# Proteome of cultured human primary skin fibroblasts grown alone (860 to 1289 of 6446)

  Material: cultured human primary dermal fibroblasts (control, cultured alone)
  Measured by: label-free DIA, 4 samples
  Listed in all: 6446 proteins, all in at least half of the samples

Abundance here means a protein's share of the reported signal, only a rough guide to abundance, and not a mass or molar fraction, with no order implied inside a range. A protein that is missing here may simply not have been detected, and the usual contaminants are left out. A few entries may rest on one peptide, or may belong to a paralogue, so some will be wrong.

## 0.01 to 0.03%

| Symbol | Protein name |
| --- | --- |
| ABCF1 | ATP-binding cassette sub-family F member 1 |
| ACAA2 | 3-ketoacyl-CoA thiolase, mitochondrial |
| ACACA | Acetyl-CoA carboxylase 1 |
| ACAD9 | Complex I assembly factor ACAD9, mitochondrial |
| ACAT2 | Acetyl-CoA acetyltransferase, cytosolic |
| ACO1 | Cytoplasmic aconitate hydratase |
| ACOT9 | Acyl-coenzyme A thioesterase 9, mitochondrial |
| ACP1 | Low molecular weight phosphotyrosine protein phosphatase |
| ACP2 | Lysosomal acid phosphatase |
| ACSF2 | Medium-chain acyl-CoA ligase ACSF2, mitochondrial |
| ACTR1B | Beta-centractin |
| ADAM10 | Disintegrin and metalloproteinase domain-containing protein 10 |
| ADAR | Double-stranded RNA-specific adenosine deaminase |
| ADD1 | Alpha-adducin |
| ADD3 | Gamma-adducin |
| ADSS2 | Adenylosuccinate synthetase isozyme 2 |
| AFG3L2 | Mitochondrial inner membrane m-AAA protease component AFG3L2 |
| AGRN | Agrin |
| AIMP1 | Aminoacyl tRNA synthase complex-interacting multifunctional protein 1 |
| AK1 | Adenylate kinase isoenzyme 1 |
| AKR1A1 | Aldo-keto reductase family 1 member A1 |
| AKR7A2 | Aflatoxin B1 aldehyde reductase member 2 |
| ALCAM | CD166 antigen |
| ALDH1L2 | Mitochondrial 10-formyltetrahydrofolate dehydrogenase |
| ALDH3A2 | Aldehyde dehydrogenase family 3 member A2 |
| ALG2 | Alpha-1,3/1,6-mannosyltransferase ALG2 |
| ALG5 | Dolichyl-phosphate beta-glucosyltransferase |
| ANKRD52 | Serine/threonine-protein phosphatase 6 regulatory ankyrin repeat subunit C |
| ANP32A | Acidic leucine-rich nuclear phosphoprotein 32 family member A |
| AP1B1 | AP-1 complex subunit beta-1 |
| AP1G1 | AP-1 complex subunit gamma-1 |
| AP1M1 | AP-1 complex subunit mu-1 |
| AP3B1 | AP-3 complex subunit beta-1 |
| AP3D1 | AP-3 complex subunit delta-1 |
| API5 | Apoptosis inhibitor 5 |
| APPL2 | DCC-interacting protein 13-beta |
| APRT | Adenine phosphoribosyltransferase |
| ARHGAP18 | Rho GTPase-activating protein 18 |
| ARHGEF1 | Rho guanine nucleotide exchange factor 1 |
| ARL6IP5 | PRA1 family protein 3 |
| ARPC1A | Actin-related protein 2/3 complex subunit 1A |
| ARPC3 | Actin-related protein 2/3 complex subunit 3 |
| ASS1 | Argininosuccinate synthase |
| ATAD3A | ATPase family AAA domain-containing protein 3A |
| ATIC | Bifunctional purine biosynthesis protein ATIC |
| ATP5MF | ATP synthase F(0) complex subunit f, mitochondrial |
| ATP6V1E1 | V-type proton ATPase subunit E 1 |
| BAG2 | BAG family molecular chaperone regulator 2 |
| BAX | Apoptosis regulator BAX |
| BCAP31 | B-cell receptor-associated protein 31 |
| BZW1 | eIF5-mimic protein 2 |
| BZW2 | eIF5-mimic protein 1 |
| C11orf68 | UPF0696 protein C11orf68 |
| C1QBP | Complement component 1 Q subcomponent-binding protein, mitochondrial |
| C3 | Complement C3 |
| CACYBP | Calcyclin-binding protein |
| CAD | Multifunctional protein CAD |
| CAPG | Macrophage-capping protein |
| CAPRIN1 | Caprin-1 |
| CAPZA2 | F-actin-capping protein subunit alpha-2 |
| CARS1 | Cysteine--tRNA ligase, cytoplasmic |
| CARS2 | Probable cysteine--tRNA ligase, mitochondrial |
| CBR3 | Carbonyl reductase [NADPH] 3 |
| CBX3 | Chromobox protein homolog 3 |
| CCAR2 | Cell cycle and apoptosis regulator protein 2 |
| CD151 | CD151 antigen |
| CDIPT | CDP-diacylglycerol--inositol 3-phosphatidyltransferase |
| CDK1 | Cyclin-dependent kinase 1 |
| CEMIP | Cell migration-inducing and hyaluronan-binding protein |
| CFL2 | Cofilin-2 |
| CGGBP1 | CGG triplet repeat-binding protein 1 |
| CHM | Rab proteins geranylgeranyltransferase component A 1 |
| CHMP3 | Charged multivesicular body protein 3 |
| CIRBP | Cold-inducible RNA-binding protein |
| CLCN7 | H(+)/Cl(-) exchange transporter 7 |
| CLMN | Calmin |
| CNTNAP1 | Contactin-associated protein 1 |
| COMT | Catechol O-methyltransferase |
| COPG2 | Coatomer subunit gamma-2 |
| CORO1B | Coronin-1B |
| COX6C | Cytochrome c oxidase subunit 6C |
| CPD | Carboxypeptidase D |
| CPSF6 | Cleavage and polyadenylation specificity factor subunit 6 |
| CPT1A | Carnitine O-palmitoyltransferase 1, liver isoform |
| CRKL | Crk-like protein |
| CSK | Tyrosine-protein kinase CSK |
| CSNK1A1 | Casein kinase I isoform alpha |
| CTCF | Transcriptional repressor CTCF |
| CTHRC1 | Collagen triple helix repeat-containing protein 1 |
| CTPS1 | CTP synthase 1 |
| CYC1 | Cytochrome c1, heme protein, mitochondrial |
| CYFIP1 | Cytoplasmic FMR1-interacting protein 1 |
| CYP27A1 | Sterol 26-hydroxylase, mitochondrial |
| DBN1 | Drebrin |
| DDX19A | ATP-dependent RNA helicase DDX19A |
| DDX6 | Probable ATP-dependent RNA helicase DDX6 |
| DERL1 | Derlin-1 |
| DHCR24 | Delta(24)-sterol reductase |
| DHCR7 | 7-dehydrocholesterol reductase |
| DIP2B | Disco-interacting protein 2 homolog B |
| DLAT | Dihydrolipoyllysine-residue acetyltransferase component of pyruvate dehydrogenase complex, mitochondrial |
| DLD | Dihydrolipoyl dehydrogenase, mitochondrial |
| DNAJA1 | DnaJ homolog subfamily A member 1 |
| DNAJC13 | DnaJ homolog subfamily C member 13 |
| DNM2 | Dynamin-2 |
| DYNC1LI2 | Cytoplasmic dynein 1 light intermediate chain 2 |
| EBP | 3-beta-hydroxysteroid-Delta(8),Delta(7)-isomerase |
| ECE1 | Endothelin-converting enzyme 1 |
| ECHS1 | Enoyl-CoA hydratase, mitochondrial |
| EDC4 | Enhancer of mRNA-decapping protein 4 |
| EEA1 | Early endosome antigen 1 |
| EFEMP1 | EGF-containing fibulin-like extracellular matrix protein 1 |
| EGFR | Epidermal growth factor receptor |
| EHD4 | EH domain-containing protein 4 |
| EIF2S2 | Eukaryotic translation initiation factor 2 subunit 2 |
| EIF3D | Eukaryotic translation initiation factor 3 subunit D |
| EIF3E | Eukaryotic translation initiation factor 3 subunit E |
| EIF3L | Eukaryotic translation initiation factor 3 subunit L |
| EIF4E | Eukaryotic translation initiation factor 4E |
| EIF5 | Eukaryotic translation initiation factor 5 |
| EIF5B | Eukaryotic translation initiation factor 5B |
| EMC1 | ER membrane protein complex subunit 1 |
| ENSEMBL:ENSBTAP00000007350 | (Bos taurus) similar to Complement C4-A precursor |
| ENSEMBL:ENSBTAP00000037665 | (Bos taurus) similar to Pregnancy zone protein, partial |
| EPHX1 | Epoxide hydrolase 1 |
| ERO1A | ERO1-like protein alpha |
| ERP44 | Endoplasmic reticulum resident protein 44 |
| FABP3 | Fatty acid-binding protein, heart |
| FABP5 | Fatty acid-binding protein 5 |
| FAM114A1 | Protein NOXP20 |
| FAM120A | Constitutive coactivator of PPAR-gamma-like protein 1 |
| FAP | Prolyl endopeptidase FAP |
| FARSA | Phenylalanine--tRNA ligase alpha subunit |
| FARSB | Phenylalanine--tRNA ligase beta subunit |
| FDXR | NADPH:adrenodoxin oxidoreductase, mitochondrial |
| FERMT2 | Fermitin family homolog 2 |
| FH | Fumarate hydratase, mitochondrial |
| FHL1 | Four and a half LIM domains protein 1 |
| FHL2 | Four and a half LIM domains protein 2 |
| FLOT1 | Flotillin-1 |
| FTL | Ferritin light chain |
| FUBP1 | Far upstream element-binding protein 1 |
| FUT8 | Alpha-(1,6)-fucosyltransferase |
| FXR2 | RNA-binding protein FXR2 |
| GBE1 | 1,4-alpha-glucan-branching enzyme |
| GBF1 | Golgi-specific brefeldin A-resistance guanine nucleotide exchange factor 1 |
| GBP2 | Guanylate-binding protein 2 |
| GCN1 | Stalled ribosome sensor GCN1 |
| GDI1 | Rab GDP dissociation inhibitor alpha |
| GLG1 | Golgi apparatus protein 1 |
| GLOD4 | Glyoxalase domain-containing protein 4 |
| GLRX3 | Glutaredoxin-3 |
| GLS | Glutaminase kidney isoform, mitochondrial |
| GMPS | GMP synthase [glutamine-hydrolyzing] |
| GNA11 | Guanine nucleotide-binding protein subunit alpha-11 |
| GNAI3 | Guanine nucleotide-binding protein G(i) subunit alpha-3 |
| GNAQ | Guanine nucleotide-binding protein G(q) subunit alpha |
| GNAS | Guanine nucleotide-binding protein G(s) subunit alpha isoforms short |
| GNL3 | Guanine nucleotide-binding protein-like 3 |
| GOT1 | Aspartate aminotransferase, cytoplasmic |
| GSN | Gelsolin |
| GSPT1 | Eukaryotic peptide chain release factor GTP-binding subunit ERF3A |
| GSTM2 | Glutathione S-transferase Mu 2 |
| GTPBP1 | GTP-binding protein 1 |
| H1-0 | Histone H1.0 |
| HACD3 | Very-long-chain (3R)-3-hydroxyacyl-CoA dehydratase 3 |
| HDAC1 | Histone deacetylase 1 |
| HDGFL2 | Hepatoma-derived growth factor-related protein 2 |
| HERC4 | Probable E3 ubiquitin-protein ligase HERC4 |
| HMGB2 | High mobility group protein B2 |
| HMOX1 | Heme oxygenase 1 |
| HNRNPAB | Heterogeneous nuclear ribonucleoprotein A/B |
| HNRNPUL1 | Heterogeneous nuclear ribonucleoprotein U-like protein 1 |
| HSD17B12 | Very-long-chain 3-oxoacyl-CoA reductase |
| IFI16 | Gamma-interferon-inducible protein 16 |
| IFIT3 | Interferon-induced protein with tetratricopeptide repeats 3 |
| IFNGR1 | Interferon gamma receptor 1 |
| IFT80 | Intraflagellar transport protein 80 homolog |
| IGF2R | Cation-independent mannose-6-phosphate receptor |
| IMMT | MICOS complex subunit MIC60 |
| ISOC1 | Isochorismatase domain-containing protein 1 |
| ITGA2 | Integrin alpha-2 |
| ITGB5 | Integrin beta-5 |
| KDM2A | Lysine-specific demethylase 2A |
| KPNA1 | Importin subunit alpha-5 |
| KPNA3 | Importin subunit alpha-4 |
| KPNA6 | Importin subunit alpha-7 |
| KTN1 | Kinectin |
| LARP1 | La-related protein 1 |
| LARP4B | La-related protein 4B |
| LARS1 | Leucine--tRNA ligase, cytoplasmic |
| LDLR | Low-density lipoprotein receptor |
| LMNB1 | Lamin-B1 |
| LMO7 | LIM domain only protein 7 |
| LONP1 | Lon protease homolog, mitochondrial |
| LOX | Protein-lysine 6-oxidase |
| LRP10 | Low-density lipoprotein receptor-related protein 10 |
| LRRN4CL | LRRN4 C-terminal-like protein |
| LSS | Lanosterol synthase |
| LTA4H | Leukotriene A-4 hydrolase |
| LUM | Lumican |
| M6PR | Cation-dependent mannose-6-phosphate receptor |
| MAGED2 | Melanoma-associated antigen D2 |
| MAGOHB | Protein mago nashi homolog 2 |
| MAN2A1 | Alpha-mannosidase 2 |
| MANF | Mesencephalic astrocyte-derived neurotrophic factor |
| MAP1A | Microtubule-associated protein 1A |
| MAP2K2 | Dual specificity mitogen-activated protein kinase kinase 2 |
| MAPK15 | Mitogen-activated protein kinase 15 |
| MAPK9 | Mitogen-activated protein kinase 9 |
| MAPRE1 | Microtubule-associated protein RP/EB family member 1 |
| MARS1 | Methionine--tRNA ligase, cytoplasmic |
| MAT2B | Methionine adenosyltransferase 2 subunit beta |
| MBOAT7 | Membrane-bound acylglycerophosphatidylinositol O-acyltransferase MBOAT7 |
| MCM3 | DNA replication licensing factor MCM3 |
| MCM4 | DNA replication licensing factor MCM4 |
| MCM5 | DNA replication licensing factor MCM5 |
| MESD | LRP chaperone MESD |
| MGAT1 | Alpha-1,3-mannosyl-glycoprotein 2-beta-N-acetylglucosaminyltransferase |
| MGST2 | Microsomal glutathione S-transferase 2 |
| MGST3 | Glutathione S-transferase 3, mitochondrial |
| MLEC | Malectin |
| MMP15 | Matrix metalloproteinase-15 |
| MPRIP | Myosin phosphatase Rho-interacting protein |
| MRC2 | C-type mannose receptor 2 |
| MRPL11 | Large ribosomal subunit protein uL11m |
| MRPL37 | Large ribosomal subunit protein mL37 |
| MRPS17 | Small ribosomal subunit protein uS17m |
| MTCH2 | Mitochondrial carrier homolog 2 |
| MTHFS | 5-formyltetrahydrofolate cyclo-ligase |
| MTREX | Exosome RNA helicase MTR4 |
| MXRA8 | Matrix remodeling-associated protein 8 |
| MYL6 | Myosin light polypeptide 6 |
| MYL9 | Myosin regulatory light polypeptide 9 |
| MYO1B | Unconventional myosin-Ib |
| NAA15 | N-alpha-acetyltransferase 15, NatA auxiliary subunit |
| NACC1 | Nucleus accumbens-associated protein 1 |
| NCLN | BOS complex subunit NCLN |
| NCSTN | Nicastrin |
| NDRG1 | Protein NDRG1 |
| NDUFA10 | NADH dehydrogenase [ubiquinone] 1 alpha subcomplex subunit 10, mitochondrial |
| NDUFA9 | NADH dehydrogenase [ubiquinone] 1 alpha subcomplex subunit 9, mitochondrial |
| NDUFS1 | NADH-ubiquinone oxidoreductase 75 kDa subunit, mitochondrial |
| NDUFS2 | NADH dehydrogenase [ubiquinone] iron-sulfur protein 2, mitochondrial |
| NDUFV1 | NADH dehydrogenase [ubiquinone] flavoprotein 1, mitochondrial |
| NIT2 | Omega-amidase NIT2 |
| NOP56 | Nucleolar protein 56 |
| NOP58 | Nucleolar protein 58 |
| NRAS | GTPase NRas |
| NRP1 | Neuropilin-1 |
| NSDHL | Sterol-4-alpha-carboxylate 3-dehydrogenase, decarboxylating |
| NUDC | Nuclear migration protein nudC |
| NUMA1 | Nuclear mitotic apparatus protein 1 |
| NUP50 | Nuclear pore complex protein Nup50 |
| NUP93 | Nuclear pore complex protein Nup93 |
| NXN | Nucleoredoxin |
| OAS2 | 2'-5'-oligoadenylate synthase 2 |
| OGDH | 2-oxoglutarate dehydrogenase complex component E1 |
| OLA1 | Obg-like ATPase 1 |
| OXSR1 | Serine/threonine-protein kinase OSR1 |
| PABPN1 | Polyadenylate-binding protein 2 |
| PAK1 | Serine/threonine-protein kinase PAK 1 |
| PAK2 | Serine/threonine-protein kinase PAK 2 |
| PALM2AKAP2 | PALM2-AKAP2 fusion protein |
| PARP1 | Poly [ADP-ribose] polymerase 1 |
| PARVA | Alpha-parvin |
| PCMTD1 | Protein-L-isoaspartate O-methyltransferase domain-containing protein 1 |
| PCNP | PEST proteolytic signal-containing nuclear protein |
| PCOLCE | Procollagen C-endopeptidase enhancer 1 |
| PCYOX1 | Prenylcysteine oxidase 1 |
| PDAP1 | 28 kDa heat- and acid-stable phosphoprotein |
| PDHB | Pyruvate dehydrogenase E1 component subunit beta, mitochondrial |
| PDIA5 | Protein disulfide-isomerase A5 |
| PGM1 | Phosphoglucomutase-1 |
| PHF5A | PHD finger-like domain-containing protein 5A |
| PICALM | Phosphatidylinositol-binding clathrin assembly protein |
| PKLR | Pyruvate kinase PKLR |
| PLAA | Phospholipase A-2-activating protein |
| PPM1G | Protein phosphatase 1G |
| PPME1 | Protein phosphatase methylesterase 1 |
| PPP1R12A | Protein phosphatase 1 regulatory subunit 12A |
| PPP1R7 | Protein phosphatase 1 regulatory subunit 7 |
| PRKACB | cAMP-dependent protein kinase catalytic subunit beta |
| PRMT5 | Protein arginine N-methyltransferase 5 |
| PRPF19 | Pre-mRNA-processing factor 19 |
| PRPS1 | Ribose-phosphate pyrophosphokinase 1 |
| PSAT1 | Phosphoserine aminotransferase |
| PSG5 | Pregnancy-specific beta-1-glycoprotein 5 |
| PSMA2 | Proteasome subunit alpha type-2 |
| PSMB8 | Proteasome subunit beta type-8 |
| PSMC2 | 26S proteasome regulatory subunit 7 |
| PSMC3 | 26S proteasome regulatory subunit 6A |
| PSMD2 | 26S proteasome non-ATPase regulatory subunit 2 |
| PSMD6 | 26S proteasome non-ATPase regulatory subunit 6 |
| PSME2 | Proteasome activator complex subunit 2 |
| PSME3 | Proteasome activator complex subunit 3 |
| PSTPIP2 | Proline-serine-threonine phosphatase-interacting protein 2 |
| PTPA | Serine/threonine-protein phosphatase 2A activator |
| PYGB | Glycogen phosphorylase, brain form |
| RAB14 | Ras-related protein Rab-14 |
| RAB1A | Ras-related protein Rab-1A |
| RAB21 | Ras-related protein Rab-21 |
| RAB23 | Ras-related protein Rab-23 |
| RAB34 | Ras-related protein Rab-34 |
| RAB3B | Ras-related protein Rab-3B |
| RAB8A | Ras-related protein Rab-8A |
| RAB9A | Ras-related protein Rab-9A |
| RAC2 | Ras-related C3 botulinum toxin substrate 2 |
| RAI14 | Ankycorbin |
| RANBP1 | Ran-specific GTPase-activating protein |
| RAP1A | Ras-related protein Rap-1A |
| RARS1 | Arginine--tRNA ligase, cytoplasmic |
| RBM14 | RNA-binding protein 14 |
| RBM3 | RNA-binding protein 3 |
| RBM8A | RNA-binding protein 8A |
| RBMS1 | RNA-binding motif, single-stranded-interacting protein 1 |
| RCC1 | Regulator of chromosome condensation |
| RCC2 | Protein RCC2 |
| RDH11 | Retinol dehydrogenase 11 |
| REXO2 | Oligoribonuclease, mitochondrial |
| RFC1 | Replication factor C subunit 1 |
| RFC4 | Replication factor C subunit 4 |
| RHOT2 | Mitochondrial Rho GTPase 2 |
| RNF213 | E3 ubiquitin-protein ligase RNF213 |
| RPS4Y1 | Small ribosomal subunit protein eS4, Y isoform 1 |
| RRAGA | Ras-related GTP-binding protein A |
| RRP36 | Ribosomal RNA processing protein 36 homolog |
| S100A13 | Protein S100-A13 |
| SAMHD1 | Deoxynucleoside triphosphate triphosphohydrolase SAMHD1 |
| SAMM50 | Sorting and assembly machinery component 50 homolog |
| SASH1 | SAM and SH3 domain-containing protein 1 |
| SBDS | Ribosome maturation protein SBDS |
| SDHA | Succinate dehydrogenase [ubiquinone] flavoprotein subunit, mitochondrial |
| SDHB | Succinate dehydrogenase [ubiquinone] iron-sulfur subunit, mitochondrial |
| SEC13 | Protein SEC13 homolog |
| SEC24C | Protein transport protein Sec24C |
| SEC61G | Protein transport protein Sec61 subunit gamma |
| SEMA5B | Semaphorin-5B |
| SERBP1 | SERPINE1 mRNA-binding protein 1 |
| SERPINB8 | Serpin B8 |
| SERPINE2 | Glia-derived nexin |
| SETSIP | Protein SETSIP |
| SF3A1 | Splicing factor 3A subunit 1 |
| SFXN1 | Sideroflexin-1 |
| SH3GL1 | Endophilin-A2 |
| SLC16A3 | Monocarboxylate transporter 4 |
| SLC38A2 | Sodium-coupled neutral amino acid symporter 2 |
| SLC7A1 | High affinity cationic amino acid transporter 1 |
| SLIRP | SRA stem-loop-interacting RNA-binding protein, mitochondrial |
| SMC2 | Structural maintenance of chromosomes protein 2 |
| SMC6 | Structural maintenance of chromosomes protein 6 |
| SNRNP200 | U5 small nuclear ribonucleoprotein 200 kDa helicase |
| SNRPA | U1 small nuclear ribonucleoprotein A |
| SNTB2 | Beta-2-syntrophin |
| SNX17 | Sorting nexin-17 |
| SNX2 | Sorting nexin-2 |
| SNX3 | Sorting nexin-3 |
| SNX6 | Sorting nexin-6 |
| SNX9 | Sorting nexin-9 |
| SPARC | SPARC |
| SPART | Spartin |
| SPATS2L | SPATS2-like protein |
| SPCS3 | Signal peptidase complex subunit 3 |
| SRP54 | Signal recognition particle subunit SRP54 |
| SRP68 | Signal recognition particle subunit SRP68 |
| SRP9 | Signal recognition particle 9 kDa protein |
| SRPRA | Signal recognition particle receptor subunit alpha |
| SRRM2 | Serine/arginine repetitive matrix protein 2 |
| SRSF7 | Serine/arginine-rich splicing factor 7 |
| SSB | Lupus La protein |
| SSRP1 | FACT complex subunit SSRP1 |
| STAU1 | Double-stranded RNA-binding protein Staufen homolog 1 |
| STING1 | Stimulator of interferon genes protein |
| STON2 | Stonin-2 |
| STRAP | Serine-threonine kinase receptor-associated protein |
| STX4 | Syntaxin-4 |
| SUCLA2 | Succinate--CoA ligase [ADP-forming] subunit beta, mitochondrial |
| SUGP2 | SURP and G-patch domain-containing protein 2 |
| SUMO1 | Small ubiquitin-related modifier 1 |
| SUPT16H | FACT complex subunit SPT16 |
| SYPL1 | Synaptophysin-like protein 1 |
| TAF15 | TATA-binding protein-associated factor 2N |
| TAP1 | Antigen peptide transporter 1 |
| TARDBP | TAR DNA-binding protein 43 |
| TBCB | Tubulin-folding cofactor B |
| TCIRG1 | V-type proton ATPase 116 kDa subunit a 3 |
| TIA1 | Cytotoxic granule associated RNA binding protein TIA1 |
| TIMM44 | Mitochondrial import inner membrane translocase subunit TIM44 |
| TM9SF2 | Transmembrane 9 superfamily member 2 |
| TM9SF4 | Transmembrane 9 superfamily member 4 |
| TMED5 | Transmembrane emp24 domain-containing protein 5 |
| TMEM167A | Protein kish-A |
| TMEM214 | Transmembrane protein 214 |
| TMX1 | Thioredoxin-related transmembrane protein 1 |
| TMX3 | Protein disulfide-isomerase TMX3 |
| TNPO1 | Transportin-1 |
| TOR1AIP1 | Torsin-1A-interacting protein 1 |
| TPD52L2 | Tumor protein D54 |
| TRA2B | Transformer-2 protein homolog beta |
| TRAP1 | Heat shock protein 75 kDa, mitochondrial |
| TRAPPC13 | Trafficking protein particle complex subunit 13 |
| TRIOBP | TRIO and F-actin-binding protein |
| TRMT10C | tRNA methyltransferase 10 homolog C |
| TSPO | Translocator protein |
| TUBB3 | Tubulin beta-3 chain |
| TWF1 | Twinfilin-1 |
| TWF2 | Twinfilin-2 |
| TXNDC17 | Thioredoxin domain-containing protein 17 |
| U2AF1 | Splicing factor U2AF 35 kDa subunit |
| UBA6 | Ubiquitin-like modifier-activating enzyme 6 |
| UBE2K | Ubiquitin-conjugating enzyme E2 K |
| UBE2N | Ubiquitin-conjugating enzyme E2 N |
| UFD1 | Ubiquitin recognition factor in ER-associated degradation protein 1 |
| UFL1 | E3 UFM1-protein ligase 1 |
| UFM1 | Ubiquitin-fold modifier 1 |
| UPF1 | Regulator of nonsense transcripts 1 |
| UQCR10 | Cytochrome b-c1 complex subunit 9 |
| UQCRC1 | Cytochrome b-c1 complex subunit 1, mitochondrial |
| UQCRQ | Cytochrome b-c1 complex subunit 8 |
| USE1 | Vesicle transport protein USE1 |
| VAMP2 | Vesicle-associated membrane protein 2 |
| VAPB | Vesicle-associated membrane protein-associated protein B/C |
| VARS1 | Valine--tRNA ligase |
| VPS29 | Vacuolar protein sorting-associated protein 29 |
| VPS4B | Vacuolar protein sorting-associated protein 4B |
| WIPI1 | WD repeat domain phosphoinositide-interacting protein 1 |
| XPO1 | Exportin-1 |
| YBX3 | Y-box-binding protein 3 |
| YWHAH | 14-3-3 protein eta |
| ZFYVE16 | Zinc finger FYVE domain-containing protein 16 |